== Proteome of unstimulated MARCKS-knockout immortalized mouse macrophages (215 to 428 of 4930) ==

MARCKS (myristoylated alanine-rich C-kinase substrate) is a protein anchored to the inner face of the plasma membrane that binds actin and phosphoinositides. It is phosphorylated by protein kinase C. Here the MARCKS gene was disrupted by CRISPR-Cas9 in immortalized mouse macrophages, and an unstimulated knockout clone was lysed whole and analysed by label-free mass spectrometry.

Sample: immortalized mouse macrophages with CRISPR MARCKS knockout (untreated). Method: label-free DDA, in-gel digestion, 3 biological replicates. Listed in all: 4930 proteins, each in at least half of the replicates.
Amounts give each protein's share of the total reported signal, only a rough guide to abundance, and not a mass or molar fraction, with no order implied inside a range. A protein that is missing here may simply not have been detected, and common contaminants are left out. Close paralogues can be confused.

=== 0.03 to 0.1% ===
gene,name
Aars1,"Alanine--tRNA ligase, cytoplasmic"
Actr2,Actin-related protein 2
Actr3,Actin-related protein 3
Adgre1,Adhesion G protein-coupled receptor E1
Adsl,Adenylosuccinate lyase
Ahsa1,Activator of 90 kDa heat shock protein ATPase homolog 1
Ak2,"Adenylate kinase 2, mitochondrial"
Akr1b8,Aldose reductase-related protein 2
Aldoc,Fructose-bisphosphate aldolase C
Anxa1,Annexin A1
Anxa3,Annexin A3
Anxa6,Annexin A6
Ap1b1,AP-1 complex subunit beta-1
Aprt,Adenine phosphoribosyltransferase
Arf1,ADP-ribosylation factor 1
Arhgdib,Rho GDP-dissociation inhibitor 2
Atp2a2,Sarcoplasmic/endoplasmic reticulum calcium ATPase 2
Atp5f1c,"ATP synthase F(1) complex subunit gamma, mitochondrial"
Atp5po,"ATP synthase peripheral stalk subunit OSCP, mitochondrial"
Atp6v1c1,V-type proton ATPase subunit C 1
Blvrb,Flavin reductase (NADPH)
Cacybp,Calcyclin-binding protein
Cand1,Cullin-associated NEDD8-dissociated protein 1
Caprin1,Caprin-1
Capza1,F-actin-capping protein subunit alpha-1
Capzb,F-actin-capping protein subunit beta
Cat,Catalase
Cd180,CD180 antigen
Cd48,CD48 antigen
Ckap4,Cytoskeleton-associated protein 4
Clic1,Chloride intracellular channel protein 1
Clk3,Dual specificity protein kinase CLK3
Cndp2,Cytosolic non-specific dipeptidase
Copa,Coatomer subunit alpha
Copb1,Coatomer subunit beta
Cox4i1,"Cytochrome c oxidase subunit 4 isoform 1, mitochondrial"
Cs,"Citrate synthase, mitochondrial"
Csde1,Cold shock domain-containing protein E1
Cstb,Cystatin-B
Ctsa,Lysosomal protective protein
Cyb5r3,NADH-cytochrome b5 reductase 3
Dab2,Disabled homolog 2
Ddost,Dolichyl-diphosphooligosaccharide--protein glycosyltransferase 48 kDa subunit
Ddx1,ATP-dependent RNA helicase DDX1
Ddx17,Probable ATP-dependent RNA helicase DDX17
Ddx21,Nucleolar RNA helicase 2
Dhx15,ATP-dependent RNA helicase DHX15
Dhx9,ATP-dependent RNA helicase A
Dnmt1,DNA (cytosine-5)-methyltransferase 1
Dock2,Dedicator of cytokinesis protein 2
Dpysl2,Dihydropyrimidinase-related protein 2
Eef1b,Elongation factor 1-beta
Efhd2,EF-hand domain-containing protein D2
Eftud2,116 kDa U5 small nuclear ribonucleoprotein component
Eif2s1,Eukaryotic translation initiation factor 2 subunit 1
Eif2s3x,"Eukaryotic translation initiation factor 2 subunit 3, X-linked"
Eif3c,Eukaryotic translation initiation factor 3 subunit C
Eif3e,Eukaryotic translation initiation factor 3 subunit E
Eif3i,Eukaryotic translation initiation factor 3 subunit I
Eif3l,Eukaryotic translation initiation factor 3 subunit L
Eif4a3,Eukaryotic initiation factor 4A-III
Eif4g1,Eukaryotic translation initiation factor 4 gamma 1
Eif4g2,Eukaryotic translation initiation factor 4 gamma 2
Elmo1,Engulfment and cell motility protein 1
Erp29,Endoplasmic reticulum resident protein 29
Etfa,"Electron transfer flavoprotein subunit alpha, mitochondrial"
Fabp4,"Fatty acid-binding protein, adipocyte"
Fermt3,Fermitin family homolog 3
Fh,"Fumarate hydratase, mitochondrial"
Fkbp4,Peptidyl-prolyl cis-trans isomerase FKBP4
G3bp1,Ras GTPase-activating protein-binding protein 1
Gars1,Glycine--tRNA ligase
Gart,Trifunctional purine biosynthetic protein adenosine-3
Gpnmb,Transmembrane glycoprotein NMB
Gstm1,Glutathione S-transferase Mu 1
Gsto1,Glutathione S-transferase omega-1
H1-5,Histone H1.5
Hadha,"Trifunctional enzyme subunit alpha, mitochondrial"
Hars1,"Histidine--tRNA ligase, cytoplasmic"
Hmgb1,High mobility group protein B1
Hnrnpc,Heterogeneous nuclear ribonucleoproteins C1/C2
Hnrnpf,Heterogeneous nuclear ribonucleoprotein F
Hnrnph1,Heterogeneous nuclear ribonucleoprotein H
Hsph1,Heat shock protein 105 kDa
Hyou1,Hypoxia up-regulated protein 1
Iars1,"Isoleucine--tRNA ligase, cytoplasmic"
Ide,Insulin-degrading enzyme
Idh1,Isocitrate dehydrogenase [NADP] cytoplasmic
Immt,MICOS complex subunit Mic60
Impdh2,Inosine-5'-monophosphate dehydrogenase 2
Inpp5d,"Phosphatidylinositol 3,4,5-trisphosphate 5-phosphatase 1"
Ipo7,Importin-7
Kars1,Lysine--tRNA ligase
Khsrp,Far upstream element-binding protein 2
Lars1,"Leucine--tRNA ligase, cytoplasmic"
Lgals1,Galectin-1
Lrp1,Prolow-density lipoprotein receptor-related protein 1
Luc7l,Putative RNA-binding protein Luc7-like 1
Macf1,"Microtubule-actin cross-linking factor 1, isoforms 1/2/3/4"
Map2k1,Dual specificity mitogen-activated protein kinase kinase 1
Mcm2,DNA replication licensing factor MCM2
Mcm6,DNA replication licensing factor MCM6
Mki67,Proliferation marker protein Ki-67
Mthfd1,"C-1-tetrahydrofolate synthase, cytoplasmic"
Mthfd1l,"Monofunctional C1-tetrahydrofolate synthase, mitochondrial"
Naa15,"N-alpha-acetyltransferase 15, NatA auxiliary subunit"
Naca,"Nascent polypeptide-associated complex subunit alpha, muscle-specific form"
Nampt,Nicotinamide phosphoribosyltransferase
Nap1l1,Nucleosome assembly protein 1-like 1
Nars1,"Asparagine--tRNA ligase, cytoplasmic"
Nono,Non-POU domain-containing octamer-binding protein
Nop56,Nucleolar protein 56
Nsun2,RNA cytosine C(5)-methyltransferase NSUN2
Nudc,Nuclear migration protein nudC
Numa1,Nuclear mitotic apparatus protein 1
Nup93,Nuclear pore complex protein Nup93
Parp1,Poly [ADP-ribose] polymerase 1
Pcbp1,Poly(rC)-binding protein 1
Pdcd6ip,Programmed cell death 6-interacting protein
Pdia4,Protein disulfide-isomerase A4
Pdia6,Protein disulfide-isomerase A6
Pepd,Xaa-Pro dipeptidase
Plcg2,"1-phosphatidylinositol 4,5-bisphosphate phosphodiesterase gamma-2"
Pno1,RNA-binding protein PNO1
Polr1e,DNA-directed RNA polymerase I subunit RPA49
Por,NADPH--cytochrome P450 reductase
Ppib,Peptidyl-prolyl cis-trans isomerase B
Ppid,Peptidyl-prolyl cis-trans isomerase D
Ppm1a,Protein phosphatase 1A
Prdx2,Peroxiredoxin-2
Prdx5,"Peroxiredoxin-5, mitochondrial"
Prep,Prolyl endopeptidase
Psma1,Proteasome subunit alpha type-1
Psma5,Proteasome subunit alpha type-5
Psmb1,Proteasome subunit beta type-1
Psmc2,26S proteasome regulatory subunit 7
Psmc5,26S proteasome regulatory subunit 8
Psmd1,26S proteasome non-ATPase regulatory subunit 1
Psmd13,26S proteasome non-ATPase regulatory subunit 13
Psmd3,26S proteasome non-ATPase regulatory subunit 3
Ptbp1,Polypyrimidine tract-binding protein 1
Ptgr3,Prostaglandin reductase-3
Rab10,Ras-related protein Rab-10
Rab11b,Ras-related protein Rab-11B
Rab14,Ras-related protein Rab-14
Rac2,Ras-related C3 botulinum toxin substrate 2
Raly,RNA-binding protein Raly
Rangap1,Ran GTPase-activating protein 1
Rap1b,Ras-related protein Rap-1b
Rbbp7,Histone-binding protein RBBP7
Rbm25,RNA-binding protein 25
Rbm28,RNA-binding protein 28
Rcc2,Protein RCC2
Rnf213,E3 ubiquitin-protein ligase RNF213
Rnh1,Ribonuclease inhibitor
Rpl11,Large ribosomal subunit protein uL5
Rpl15,Large ribosomal subunit protein eL15
Rpl21,Large ribosomal subunit protein eL21
Rpl23,Large ribosomal subunit protein uL14
Rpl26,Large ribosomal subunit protein uL24
Rpl8,Large ribosomal subunit protein uL2
Rpn2,Dolichyl-diphosphooligosaccharide--protein glycosyltransferase subunit 2
Rps10,Small ribosomal subunit protein eS10
Rps14,Small ribosomal subunit protein uS11
Rps17,Small ribosomal subunit protein eS17
Rps19bp1,Active regulator of SIRT1
Rps20,Small ribosomal subunit protein uS10
Rrbp1,Ribosome-binding protein 1
Rtcb,RNA-splicing ligase RtcB homolog
Ruvbl1,RuvB-like 1
Ruvbl2,RuvB-like 2
Sae1,SUMO-activating enzyme subunit 1
Sdha,"Succinate dehydrogenase [ubiquinone] flavoprotein subunit, mitochondrial"
Selenbp1,Methanethiol oxidase
Serpinb6,Serpin B6
Sf3b1,Splicing factor 3B subunit 1
Sfpq,"Splicing factor, proline- and glutamine-rich"
Skic8,Superkiller complex protein 8
Smc3,Structural maintenance of chromosomes protein 3
Snrnp200,U5 small nuclear ribonucleoprotein 200 kDa helicase
Snx5,Sorting nexin-5
Sod1,Superoxide dismutase [Cu-Zn]
Srpk1,SRSF protein kinase 1
Srrt,Serrate RNA effector molecule homolog
Srsf7,Serine/arginine-rich splicing factor 7
Ssb,Lupus La protein homolog
Sympk,Symplekin
Tfrc,Transferrin receptor protein 1
Tgm2,Protein-glutamine gamma-glutamyltransferase 2
Thoc5,THO complex subunit 5 homolog
Thop1,Thimet oligopeptidase
Tm9sf4,Transmembrane 9 superfamily member 4
Top2a,DNA topoisomerase 2-alpha
Tpp2,Tripeptidyl-peptidase 2
Trap1,"Heat shock protein 75 kDa, mitochondrial"
Trim28,Transcription intermediary factor 1-beta
Tsnax,Translin-associated protein X
Tufm,"Elongation factor Tu, mitochondrial"
Txn,Thioredoxin
Txndc5,Thioredoxin domain-containing protein 5
Txnrd1,"Thioredoxin reductase 1, cytoplasmic"
Upf1,Regulator of nonsense transcripts 1
Uqcrc1,"Cytochrome b-c1 complex subunit 1, mitochondrial"
Uqcrc2,"Cytochrome b-c1 complex subunit 2, mitochondrial"
Usp14,Ubiquitin carboxyl-terminal hydrolase 14
Utp20,Small subunit processome component 20 homolog
Vat1,Synaptic vesicle membrane protein VAT-1 homolog
Vcl,Vinculin
Vps35,Vacuolar protein sorting-associated protein 35
Wdr1,WD repeat-containing protein 1
Xpo1,Exportin-1
Yars1,"Tyrosine--tRNA ligase, cytoplasmic"
Ywhag,14-3-3 protein gamma
Ywhah,14-3-3 protein eta